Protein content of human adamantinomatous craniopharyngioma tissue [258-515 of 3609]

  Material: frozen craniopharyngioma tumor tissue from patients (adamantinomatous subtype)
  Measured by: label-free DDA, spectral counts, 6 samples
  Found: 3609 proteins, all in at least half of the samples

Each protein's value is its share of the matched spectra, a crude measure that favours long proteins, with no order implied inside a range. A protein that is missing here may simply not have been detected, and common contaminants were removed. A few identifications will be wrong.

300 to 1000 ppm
4-aminobutyrate aminotransferase, mitochondrial (ABAT); 3-ketoacyl-CoA thiolase, mitochondrial (ACAA2); Acetyl-CoA acetyltransferase, mitochondrial (ACAT1); ATP-citrate synthase (ACLY); Actin-related protein 3 (ACTR3); Double-stranded RNA-specific adenosine deaminase (ADAR); Mitochondrial inner membrane m-AAA protease component AFG3L2 (AFG3L2); Aldehyde dehydrogenase 1A1 (ALDH1A1); Aldehyde dehydrogenase family 3 member A2 (ALDH3A2); Delta-1-pyrroline-5-carboxylate dehydrogenase, mitochondrial (ALDH4A1); Methylmalonate-semialdehyde/malonate-semialdehyde dehydrogenase [acylating], mitochondrial (ALDH6A1); 4-trimethylaminobutyraldehyde dehydrogenase (ALDH9A1); Ankyrin-1 (ANK1); Ankyrin-2 (ANK2); Annexin A11 (ANXA11); Annexin A7 (ANXA7); AP-2 complex subunit mu (AP2M1); Adipocyte plasma membrane-associated protein (APMAP); Beta-2-glycoprotein 1 (APOH); ADP-ribosylation factor 5 (ARF5); Acid ceramidase (ASAH1).
Atlastin-3 (ATL3); Sodium/potassium-transporting ATPase subunit alpha-2 (ATP1A2); Sodium/potassium-transporting ATPase subunit beta-1 (ATP1B1); Plasma membrane calcium-transporting ATPase 4 (ATP2B4); ATP synthase F(1) complex subunit gamma, mitochondrial (ATP5F1C); ATP synthase F(0) complex subunit f, mitochondrial (ATP5MF); ATP synthase peripheral stalk subunit b, mitochondrial (ATP5PB); ATP synthase peripheral stalk subunit OSCP, mitochondrial (ATP5PO); V-type proton ATPase 116 kDa subunit a 1 (ATP6V0A1); V-type proton ATPase catalytic subunit A (ATP6V1A); C4b-binding protein alpha chain (C4BPA); Voltage-dependent calcium channel subunit alpha-2/delta-1 (CACNA2D1); Adenylyl cyclase-associated protein 1 (CAP1); Calpain-1 catalytic subunit (CAPN1); Carbonyl reductase [NADPH] 1 (CBR1); T-complex protein 1 subunit delta (CCT4); T-complex protein 1 subunit epsilon (CCT5); T-complex protein 1 subunit eta (CCT7); Cell division control protein 42 homolog (CDC42); Secretogranin-1 (CHGB); Creatine kinase B-type (CKB).
Collagen alpha-2(I) chain (COL1A2); Collagen alpha-1(IV) chain (COL4A1); Catechol O-methyltransferase (COMT); Coatomer subunit beta' (COPB2); Coatomer subunit gamma-1 (COPG1); Cytochrome c oxidase subunit 4 isoform 1, mitochondrial (COX4I1); Ceruloplasmin (CP); Copine-3 (CPNE3); Carnitine O-palmitoyltransferase 2, mitochondrial (CPT2); Citrate synthase, mitochondrial (CS); Catenin beta-1 (CTNNB1); Cathepsin B (CTSB); NADH-cytochrome b5 reductase 1 (CYB5R1); Aspartate--tRNA ligase, cytoplasmic (DARS1); Decorin (DCN); Dynactin subunit 1 (DCTN1); DNA damage-binding protein 1 (DDB1); ATP-dependent RNA helicase DDX1 (DDX1); Spliceosome RNA helicase DDX39B (DDX39B); ATP-dependent RNA helicase DDX3X (DDX3X); 2,4-dienoyl-CoA reductase [(3E)-enoyl-CoA-producing], mitochondrial (DECR1).
ATP-dependent RNA helicase DHX15 (DHX15); Dihydrolipoyllysine-residue acetyltransferase component of pyruvate dehydrogenase complex, mitochondrial (DLAT); Dihydrolipoyl dehydrogenase, mitochondrial (DLD); Dihydrolipoyllysine-residue succinyltransferase component of 2-oxoglutarate dehydrogenase complex, mitochondrial (DLST); Dihydropyrimidinase-related protein 3 (DPYSL3); Elongation factor 1-gamma (EEF1G); 116 kDa U5 small nuclear ribonucleoprotein component (EFTUD2); Eukaryotic translation initiation factor 3 subunit A (EIF3A); Eukaryotic initiation factor 4A-I (EIF4A1); Eukaryotic initiation factor 4A-III (EIF4A3); EMILIN-1 (EMILIN1); Endonuclease domain-containing 1 protein (ENDOD1); Band 4.1-like protein 2 (EPB41L2); Epiplakin (EPPK1); Bifunctional glutamate/proline--tRNA ligase (EPRS1); Erlin-2 (ERLIN2); Endoplasmic reticulum resident protein 29 (ERP29); Electron transfer flavoprotein subunit alpha, mitochondrial (ETFA); Electron transfer flavoprotein subunit beta (ETFB); Ezrin (EZR); Fatty acid synthase (FASN).
Fumarate hydratase, mitochondrial (FH); Far upstream element-binding protein 1 (FUBP1); Rab GDP dissociation inhibitor alpha (GDI1); Rab GDP dissociation inhibitor beta (GDI2); Glutathione hydrolase 5 proenzyme (GGT5); Golgi apparatus protein 1 (GLG1); Guanine nucleotide-binding protein subunit alpha-11 (GNA11); Guanine nucleotide-binding protein G(o) subunit alpha (GNAO1); Guanine nucleotide-binding protein G(s) subunit alpha isoforms short (GNAS); Guanine nucleotide-binding protein G(I)/G(S)/G(T) subunit beta-2 (GNB2); Glucose-6-phosphate isomerase (GPI); General transcription factor II-I (GTF2I); Histone H1.4 (H1-4); Histone H3.1 (H3C1); Very-long-chain (3R)-3-hydroxyacyl-CoA dehydratase 3 (HACD3); HLA class I histocompatibility antigen, A alpha chain (HLA-A); HLA class II histocompatibility antigen, DR alpha chain (HLA-DRA); Heterogeneous nuclear ribonucleoprotein L (HNRNPL); Haptoglobin (HP); Heterochromatin protein 1-binding protein 3 (HP1BP3); Hemopexin (HPX).
Histidine-rich glycoprotein (HRG); 3-hydroxyacyl-CoA dehydrogenase type-2 (HSD17B10); Very-long-chain 3-oxoacyl-CoA reductase (HSD17B12); Peroxisomal multifunctional enzyme type 2 (HSD17B4); Heat shock 70 kDa protein 4 (HSPA4); 10 kDa heat shock protein, mitochondrial (HSPE1); Serine protease HTRA1 (HTRA1); Isoleucine--tRNA ligase, mitochondrial (IARS2); Isocitrate dehydrogenase [NAD] subunit alpha, mitochondrial (IDH3A); Immunoglobulin heavy constant alpha 1 (IGHA1); Immunoglobulin heavy constant gamma 3 (IGHG3); Immunoglobulin heavy constant mu (IGHM); Interleukin enhancer-binding factor 2 (ILF2); Ras GTPase-activating-like protein IQGAP2 (IQGAP2); Integrin alpha-2 (ITGA2); Integrin alpha-V (ITGAV); Far upstream element-binding protein 2 (KHSRP); Importin subunit beta-1 (KPNB1); Keratin, type II cytoskeletal 7 (KRT7); Laminin subunit alpha-4 (LAMA4); Laminin subunit gamma-2 (LAMC2).
Lysosome-associated membrane glycoprotein 2 (LAMP2); Cytosol aminopeptidase (LAP3); L-lactate dehydrogenase A chain (LDHA); L-lactate dehydrogenase B chain (LDHB); Galectin-3-binding protein (LGALS3BP); Protein ERGIC-53 (LMAN1); Lon protease homolog, mitochondrial (LONP1); Microtubule-actin cross-linking factor 1, isoforms 1/2/3/4/5 (MACF1); Amine oxidase [flavin-containing] A (MAOA); Mitogen-activated protein kinase 1 (MAPK1); NAD-dependent malic enzyme, mitochondrial (ME2); Methyl-CpG-binding protein 2 (MECP2); Mannosyl-oligosaccharide glucosidase (MOGS); Cytochrome c oxidase subunit 2 (MT-CO2); Major vault protein (MVP); Alpha-soluble NSF attachment protein (NAPA); Neural cell adhesion molecule 1 (NCAM1); Nck-associated protein 1 (NCKAP1); NADH dehydrogenase [ubiquinone] 1 alpha subcomplex subunit 9, mitochondrial (NDUFA9); NADH dehydrogenase [ubiquinone] iron-sulfur protein 2, mitochondrial (NDUFS2); NADH dehydrogenase [ubiquinone] flavoprotein 1, mitochondrial (NDUFV1).
Protein NipSnap homolog 3A (NIPSNAP3A); Nucleoside diphosphate kinase B (NME2); Non-POU domain-containing octamer-binding protein (NONO); Nucleolar protein 56 (NOP56); Nucleolar protein 58 (NOP58); Puromycin-sensitive aminopeptidase (NPEPPS); Nucleophosmin (NPM1); Vesicle-fusing ATPase (NSF); Mimecan (OGN); Dynamin-like GTPase OPA1, mitochondrial (OPA1); Alpha-1-acid glycoprotein 1 (ORM1); Succinyl-CoA:3-ketoacid coenzyme A transferase 1, mitochondrial (OXCT1); Polyadenylate-binding protein 1 (PABPC1); Poly [ADP-ribose] polymerase 1 (PARP1); Pre-B-cell leukemia transcription factor-interacting protein 1 (PBXIP1); Poly(rC)-binding protein 1 (PCBP1); Programmed cell death 6-interacting protein (PDCD6IP); Pyruvate dehydrogenase E1 component subunit alpha, somatic form, mitochondrial (PDHA1); Pyruvate dehydrogenase E1 component subunit beta, mitochondrial (PDHB); Phosphatidylethanolamine-binding protein 1 (PEBP1); ATP-dependent 6-phosphofructokinase, muscle type (PFKM).
ATP-dependent 6-phosphofructokinase, platelet type (PFKP); Profilin-1 (PFN1); Phosphoglycerate mutase 1 (PGAM1); 6-phosphogluconate dehydrogenase, decarboxylating (PGD); D-3-phosphoglycerate dehydrogenase (PHGDH); Plexin-B2 (PLXNB2); NADPH--cytochrome P450 reductase (POR); Periplakin (PPL); Serine/threonine-protein phosphatase PP1-gamma catalytic subunit (PPP1CC); Serine/threonine-protein phosphatase 2A 65 kDa regulatory subunit A alpha isoform (PPP2R1A); Thioredoxin-dependent peroxide reductase, mitochondrial (PRDX3); Peroxiredoxin-6 (PRDX6); Glucosidase 2 subunit beta (PRKCSH); Peroxiredoxin-like 2A (PRXL2A); Prosaposin (PSAP); Ras-related protein Rab-10 (RAB10); Ras-related protein Rab-11B (RAB11B); Ras-related protein Rab-1A (RAB1A); Ras-related protein Rab-2A (RAB2A); Ras-related protein Rap-1b (RAP1B); RNA-binding motif protein, X chromosome (RBMX).
Large ribosomal subunit protein uL1 (RPL10A); Large ribosomal subunit protein uL11 (RPL12); Large ribosomal subunit protein uL13 (RPL13A); Large ribosomal subunit protein eL15 (RPL15); Large ribosomal subunit protein uL3 (RPL3); Large ribosomal subunit protein eL6 (RPL6); Large ribosomal subunit protein eL8 (RPL7A); Large ribosomal subunit protein uL6 (RPL9); Large ribosomal subunit protein uL10 (RPLP0); Small ribosomal subunit protein eS10 (RPS10); Small ribosomal subunit protein uS15 (RPS13); Small ribosomal subunit protein uS9 (RPS16); Small ribosomal subunit protein uS13 (RPS18); Small ribosomal subunit protein eS19 (RPS19); Small ribosomal subunit protein uS7 (RPS5); Small ribosomal subunit protein uS4 (RPS9); Small ribosomal subunit protein uS2 (RPSA); Ribosome-binding protein 1 (RRBP1); RNA-splicing ligase RtcB homolog (RTCB); Reticulon-4 (RTN4); RuvB-like 2 (RUVBL2).
Protein S100-A9 (S100A9); Deoxynucleoside triphosphate triphosphohydrolase SAMHD1 (SAMHD1); Secretogranin-2 (SCG2); Succinate dehydrogenase [ubiquinone] iron-sulfur subunit, mitochondrial (SDHB); Protein transport protein Sec23A (SEC23A); Protein transport protein Sec31A (SEC31A); Septin-2 (SEPTIN2); Septin-7 (SEPTIN7); Alpha-1-antitrypsin (SERPINA1); Serpin H1 (SERPINH1); Splicing factor 3B subunit 2 (SF3B2); Splicing factor 3B subunit 3 (SF3B3); 14-3-3 protein sigma (SFN); Sideroflexin-1 (SFXN1); Electrogenic aspartate/glutamate antiporter SLC25A13, mitochondrial (SLC25A13); ADP/ATP translocase 3 (SLC25A6); Spectrin alpha chain, erythrocytic 1 (SPTA1); Spectrin beta chain, erythrocytic (SPTB); Serine/arginine-rich splicing factor 1 (SRSF1); Dolichyl-diphosphooligosaccharide--protein glycosyltransferase subunit STT3A (STT3A); Syntaxin-binding protein 1 (STXBP1).
Surfeit locus protein 4 (SURF4); Heterogeneous nuclear ribonucleoprotein Q (SYNCRIP); Nesprin-2 (SYNE2); Transgelin-2 (TAGLN2); T-complex protein 1 subunit alpha (TCP1); Very-long-chain enoyl-CoA reductase (TECR); Thrombospondin-1 (THBS1); Tubulointerstitial nephritis antigen-like (TINAGL1); Transmembrane emp24 domain-containing protein 10 (TMED10); Transmembrane emp24 domain-containing protein 2 (TMED2); Transmembrane protein 43 (TMEM43); Lamina-associated polypeptide 2, isoforms beta/gamma (TMPO); Tenascin-X (TNXB); Mitochondrial import receptor subunit TOM70 (TOMM70); Tropomyosin alpha-4 chain (TPM4); Nucleoprotein TPR (TPR); Transcription intermediary factor 1-beta (TRIM28); Tubulin beta-2B chain (TUBB2B); Tubulin beta-3 chain (TUBB3); Tubulin beta-4B chain (TUBB4B); Thioredoxin domain-containing protein 5 (TXNDC5).
UDP-glucose:glycoprotein glucosyltransferase 1 (UGGT1); Valine--tRNA ligase (VARS1); Non-selective voltage-gated ion channel VDAC3 (VDAC3); Intermembrane lipid transfer protein VPS13C (VPS13C); WD repeat-containing protein 1 (WDR1); 14-3-3 protein theta (YWHAQ).